Neurospora crassa NCU06201, Cell wall biogenesis protein Ecm15 [U9W4M3]

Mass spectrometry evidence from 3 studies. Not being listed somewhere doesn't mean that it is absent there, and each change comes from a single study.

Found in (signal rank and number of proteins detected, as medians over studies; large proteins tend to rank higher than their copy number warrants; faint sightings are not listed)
* conidia [#1200 of 3600 (1 study)]
* cultured cells [#1200 of 3200 (2 studies, 1100 to 1200)]
* mycelium [#1700 of 3600 (1 study)]